UBE2B (Ubiquitin-conjugating enzyme E2 B) in Homo sapiens

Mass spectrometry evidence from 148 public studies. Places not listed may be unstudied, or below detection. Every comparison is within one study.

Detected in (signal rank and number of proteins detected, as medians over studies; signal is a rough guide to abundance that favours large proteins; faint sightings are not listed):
  A431 cells | rank 2300 of 7900 (3 studies, 2100 to 4100)
  2-cell embryo | rank 2100 of 6100 (1 study)
  22Rv1 cells | rank 2400 of 6000 (3 studies, 1900 to 4300)
  microglia | rank 2700 of 7200 (1 study)
  keratinocytes | rank 2200 of 4900 (1 study)
  BLM cells | rank 2800 of 7700 (1 study)
  left ventricle | rank 2500 of 5800 (2 studies, 2300 to 2700)
  interventricular septum | rank 2500 of 5400 (1 study)
  iPSC-derived cardiomyocytes | rank 2800 of 6400 (2 studies, 2500 to 3000)
  Flp-In 293 cells | rank 3100 of 7700 (1 study)
  SK-MEL-147 cells | rank 3300 of 8000 (1 study)
  Ramos cells | rank 2800 of 5700 (2 studies, 2700 to 3000)
  lymphoma cell lines | rank 3600 of 9100 (1 study)
  prostate cancer cells | rank 3800 of 9600 (1 study)
  HAP1 cells | rank 3500 of 8000 (4 studies, 3400 to 5300)
  MelJuSo cells | rank 3200 of 6700 (1 study)
  SK-MEL-2 cells | rank 3200 of 6600 (1 study)
  BeWo b30 cells | rank 2500 of 4000 (1 study)
  MDA-MB-231 cells | rank 3200 of 6400 (3 studies, 2800 to 3600)
  OVCAR-8 cells | rank 3300 of 6300 (2 studies, 2700 to 3800)
  Jurkat cells | rank 3500 of 7500 (3 studies, 3100 to 4600)
  HFFF-TERT fibroblasts (Homo sapiens with human cytomegalovirus) | rank 3100 of 5800 (1 study)
  Huh7 cells | rank 3700 of 8200 (3 studies, 3300 to 5900)
  HEK293T cells | rank 3500 of 7100 (7 studies, 2400 to 6000)
  HCT116 cells | rank 3600 of 7400 (7 studies, 2600 to 6400)
  kidney endothelial cells | rank 3800 of 8500 (1 study)
  cardiac endothelial cells | rank 3800 of 8400 (1 study)
  NCI-H2030 cells | rank 3700 of 7900 (1 study)
  MM.1S cells | rank 3600 of 6800 (3 studies, 2600 to 4600)
  K562 cells | rank 3600 of 7000 (8 studies, middle half 2600 to 4000)
  SW1463 cells | rank 4100 of 8600 (1 study)
  DLD-1 cells | rank 4200 of 9300 (2 studies, 3600 to 4900)
  SCaBER cells | rank 3200 of 5400 (1 study)
  brain endothelial cells | rank 4100 of 8500 (1 study)
  melanoma cells | rank 3900 of 7400 (1 study)
  blood outgrowth endothelial cells | rank 4200 of 8300 (1 study)
  induced pluripotent stem cells | rank 3900 of 7200 (2 studies, 3800 to 4100)
  LPS141 cells | rank 3800 of 6600 (1 study)
  HUVEC | rank 4300 of 8500 (1 study)
  lung endothelial cells | rank 4300 of 8500 (1 study)
  colon cancer cells | rank 3700 of 6100 (1 study)
  LNCaP cells | rank 4100 of 7600 (2 studies, 3600 to 4600)
  liver endothelial cells | rank 4300 of 8400 (1 study)
  GAMG cells | rank 4100 of 7400 (1 study)
  Hs 578T cells | rank 3500 of 5500 (1 study)
  RCC4 cells | rank 3800 of 6300 (1 study)
  HEK293 Flp-In cells | rank 4400 of 8400 (1 study)
  cardiac organoids | rank 4000 of 6600 (1 study)
  MCF7 cells | rank 4100 of 7200 (5 studies, 2400 to 5500)
  aortic endothelial cells | rank 4500 of 8600 (1 study)
  A375 cells | rank 4200 of 7400 (2 studies, 2800 to 5600)
  UM-UC-3 cells | rank 3500 of 5200 (1 study)
  colorectal tumor | rank 4900 of 10000 (1 study)
  bronchial epithelial cells (Homo sapiens with Severe acute respiratory syndrome-related coronavirus) | rank 3700 of 5400 (1 study)
  SW480 cells | rank 4700 of 8800 (2 studies, 3100 to 6400)
  LM2 cells | rank 4300 of 7100 (1 study)
  jejunal enterocytes | rank 4000 of 6200 (1 study)
  myocardium | rank 3900 of 6000 (1 study)
  bronchial epithelial cells (Homo sapiens with Severe acute respiratory syndrome coronavirus 2) | rank 3700 of 5400 (1 study)
  HMy2.C1R cells | rank 4500 of 7700 (1 study)
  Merkel cell carcinoma xenograft tumor (Homo sapiens with Mus musculus) | rank 5300 of 11000 (1 study)
  pancreas | rank 4100 of 6400 (1 study)
  HepG2 cells | rank 4700 of 8000 (4 studies, 3300 to 5200)
  HEK293 cells | rank 4600 of 7900 (12 studies, middle half 4100 to 5100)
  OCI-AML2 cells | rank 4100 of 6100 (1 study)
  dermal fibroblasts | rank 4400 of 7100 (2 studies, 3200 to 5600)
  GP2d cells | rank 4300 of 6700 (1 study)
  leukemic stem/progenitor cells | rank 4700 of 7800 (1 study)
  T24 cells | rank 4100 of 6100 (2 studies, 1500 to 6800)
  THP-1 cells | rank 4300 of 6400 (3 studies, 3800 to 4400)
  RS4;11 cells | rank 4100 of 5800 (1 study)
  MEG-01 cells | rank 4600 of 7300 (2 studies, 4400 to 4700)
  jejunal mucosa | rank 4300 of 6400 (1 study)
  jejunal enteroids | rank 4400 of 6700 (1 study)
  WM239A cells | rank 4600 of 7200 (1 study)
  BT-474 cells | rank 4900 of 8000 (2 studies, 4100 to 5700)
  RKO cells | rank 4700 of 7300 (3 studies, 4000 to 4900)
  1321N1 cells | rank 5700 of 11000 (1 study)
  articular chondrocytes | rank 4700 of 7200 (1 study)
  SH-SY5Y cells | rank 4800 of 7500 (3 studies, 2100 to 4900)
  RC-K8 cells | rank 4900 of 7800 (1 study)
  HMC3 cells | rank 5000 of 8200 (1 study)
  endothelial colony forming cells | rank 5100 of 8300 (1 study)
  MCF10A cells | rank 5100 of 8400 (2 studies, 4600 to 5600)
  colon organoids | rank 4800 of 7400 (1 study)
  PANC-1 cells | rank 5100 of 8200 (2 studies, 4300 to 5900)
  BE(2)-C cells | rank 4900 of 7400 (1 study)
  PC-3 cells | rank 4900 of 7600 (3 studies, 3700 to 5100)
  SNU-C5 cells | rank 5100 of 8000 (1 study)
  A549 cells | rank 5100 of 8000 (4 studies, 2700 to 5900)
  SNU-C5 cells (Homo sapiens with Escherichia coli) | rank 5500 of 9100 (1 study)
  NCI-H660 cells | rank 5700 of 9500 (1 study)
  neural stem cells | rank 5400 of 8400 (2 studies, 4100 to 6700)
  HaCaT cells | rank 5700 of 9000 (2 studies, 5100 to 6400)
  MEL202 R625G-DEG cells | rank 5500 of 7900 (1 study)
  MDA-MB-468 cells | rank 6500 of 11000 (1 study)
  mobilized peripheral blood CD34+ cells | rank 5700 of 8300 (1 study)
  HT-1080 cells | rank 5700 of 8200 (1 study)
  cultured cancer cells | rank 5800 of 8300 (1 study)
  LS180 cells | rank 7100 of 11000 (1 study)
  SK-MEL-28 cells | rank 7300 of 11000 (1 study)

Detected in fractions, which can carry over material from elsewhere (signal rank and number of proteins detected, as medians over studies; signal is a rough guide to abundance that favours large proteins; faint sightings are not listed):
  SW480 cells, culture medium | rank 510 of 5100 (1 study)
  HEK293F cells, cytoplasm | rank 1600 of 5700 (1 study)

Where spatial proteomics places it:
  cytosol (UniProt gives cell membrane and nucleus) | CFBE41o- cells

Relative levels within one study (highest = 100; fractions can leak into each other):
  haematopoietic and lymphoid cancer cell lines 100, lung cancer cell lines 68, large intestine cancer cell lines 65, pleura cancer cell lines 64, down to biliary tract cancer cell lines 35
  HLE cells 100, Huh7 cells 63, HLF cells 61, PH5CH hepatocytes 51, down to SNU-387 cells 10
  SK-MEL-2 cells 100, BLM cells 88, LPS141 cells 83, SK-MEL-147 cells 69, down to NCI-H1975 cells 17

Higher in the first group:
  gemcitabine (20 nM, 24 h) vs untreated — human A375 melanoma cells — 2.2x (n=3)
  NS1 G184R vs NS1 G184 virus (dsRNA-binding mutant, F103/M106 background) — human A549 cells — quantified only in dsRBD mutant FM G184R (n=6)
  SARS-CoV-2 infection (24 h) vs mock — human Calu-3 cells — 1.5x (n=3)
  orthochromatic stage vs polychromatophilic stage — FACS-sorted erythroid cells from in vitro differentiation of human CD34+ hematopoietic stem and progenitor cells — 1.8x (n=4)
  MG132 vs DMSO in complete medium — human HEK293T cells — 2.6x (n=4)
  MG132 vs DMSO in cysteine-free medium — human HEK293T cells — 2.3x (n=4)
  Torin2 (24 h) vs DMSO — human HMC3 microglial cells — 1.8x (n=3)
  elesclomol with CuCl2 vs vehicle (DMSO) — human HT-1080 fibrosarcoma cells — 1.7x (n=3)
  day 10 vs day 0 of neuronal differentiation — H9 human embryonic stem cells differentiating into induced neurons by NGN2 induction — 1.3x (n=2)
  day 60 vs day 5 of maturation, wild type — human iPSC-derived cardiomyocytes — 3x (n=3)
  day 60 vs day 5 of maturation, cTnC D65A mutant — human iPSC-derived cardiomyocytes — 2.2x (n=3)
  iPSC-derived endothelial cells (day 21) vs undifferentiated iPSCs — human iPSC-derived endothelial cells vs human induced pluripotent stem cells — 3.9x (n=3)
  chronic BRAF-inhibitor resistant vs parental, both DMSO-treated — human K029A melanoma cells — 1.4x (n=3)
  RMC-7977 (168 h) vs DMSO — human PANC-1 pancreatic cancer cells — 1.9x (n=3)
  10-fold excess cysteine vs complete medium (24 h) — human SKBR3 cells — 1.7x (n=3)
  prostratin vs untreated — human U1 promonocytic cells latently infected with HIV-1 — 1.4x (n=3)
  temozolomide for 21 days vs untreated — human U251 glioblastoma cells under continuous temozolomide treatment — 1.6x (n=5)
  prostratin vs untreated — human U937 promonocytic cells — 1.4x (n=3)

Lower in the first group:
  6 Gy irradiation (48 h) vs untreated, in PBRM1 knockout cells — human 1BR3-hTERT immortalized fibroblasts — 1.5x (n=2)
  cortical organoids (IDMA medium) vs undifferentiated iPSCs — 10-week cortical organoids differentiated from human induced pluripotent stem cells vs human induced pluripotent stem cells (UCLiOO017-A-1 line) — quantified only in iPSC (n=3)
  14 days of differentiation (PBS) vs undifferentiated — human neural stem cells differentiated in culture for 14 days vs human neural stem cells in culture — quantified only in undifferentiated (n=3)
  cerebral amyloid angiopathy vs non-demented controls (Braak 0-3) — frontal cortex tissue homogenates from human donors — 1.5x (n=5)
  BI03058451 (1 µM, 24 h) vs DMSO — human HEK293 cells — 1.8x (n=3)
  cycloheximide (100 µg/ml, 24 h) vs DMSO — human HEK293 cells — 1.7x (n=3)
  CC-885 (1 µM, 24 h) vs DMSO — human HEK293 cells — 1.8x (n=3)
  iPSC 201B7 vs parental dermal fibroblasts — human induced pluripotent stem cells 201B7 vs human dermal fibroblasts HDF1388 in culture — 1.7x (n=3)
  compound T (48 h) vs DMSO — human LNCaP cells — 3.3x (n=3)
  palbociclib (7 days) vs DMSO — serum-free culture medium of human MDA-MB-231 breast cancer cells — 1.3x (n=3)
  WEHI-092 (6 h) vs DMSO — human MDA-MB-231 breast cancer cells — 1.7x (n=5)
  E14 (1 µM, 18 h) vs DMSO — human MM.1S multiple myeloma cells — 1.6x (n=4)
  IFN-γ (48 h) vs no IFN-γ, both with negative control siRNA — human NCI-H1944 lung adenocarcinoma cells — 1.5x (n=3)
  compound T (48 h) vs DMSO — human NCI-H660 cells — 1.7x (n=3)
  PRLX-93936 (500 nM, 10 h) vs DMSO — human PANC-1 pancreatic cancer cells — 2.1x (n=3)
  5 uM brequinar (24 h) vs DMSO — human PaTu-8988T pancreatic cancer cells — 1.3x (n=3)
  PC3 prostate cancer cells vs benign RWPE-1 cells, both in MEM — human PC3 prostate cancer cells vs human RWPE-1 benign prostate epithelial cells — quantified only in RWPE-1 MEM (n=3)
  compound T (48 h) vs DMSO — human PC3 cells — 1.9x (n=3)
  day 3 vs day 0 of neuronal induction, 2D culture — human ReNcell neural stem cells differentiated into neurons — 1.7x (n=2)
  day 8 vs day 0 of neuronal induction, 2D culture — human ReNcell neural stem cells differentiated into neurons — 1.7x (n=2)
  day 18 vs day 0 of neuronal induction, 2D culture — human ReNcell neural stem cells differentiated into neurons — 1.9x (n=2)
  day 8 vs day 0 of neuronal induction, 3D culture — human ReNcell neural stem cells differentiated into neurons — 1.5x (n=2)
  day 18 vs day 0 of neuronal induction, 3D culture — human ReNcell neural stem cells differentiated into neurons — 1.5x (n=2)
  heterozygous USP7 knockout vs wild type, differentiated — human SH-SY5Y neuroblastoma cells — 4.4x (n=3)
  hypoxia vs normoxia, both at pH 7.4 — human SW1222 colorectal cancer cells — 2.6x (n=3)
  hypoxia vs normoxia, both at pH 6.4 — human SW1222 colorectal cancer cells — 1.7x (n=3)
  MVA infection (12 h) vs mock-infected (12 h) — PMA-differentiated human THP-1 macrophages — 1.8x (n=2)
  MVA infection with cytosine arabinoside (12 h) vs mock-infected (12 h) — PMA-differentiated human THP-1 macrophages — 1.8x (n=2)
  DON vs untreated — human U937 promonocytic cells — 1.5x (n=3)
  DON plus prostratin vs untreated — human U937 promonocytic cells — 1.6x (n=3)

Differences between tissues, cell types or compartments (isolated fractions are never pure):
  nucleus vs cytosol, resting cells — Homo sapiens CD4+ T cells — 5.2x lower (n=3)
  membrane/organelle fraction vs cytosol, resting cells — Homo sapiens CD4+ T cells — 4.4x lower (n=3)
  nuclear fraction vs cytoplasmic fraction — Homo sapiens HEK293F cells — quantified only in cytoplasm input (n=4)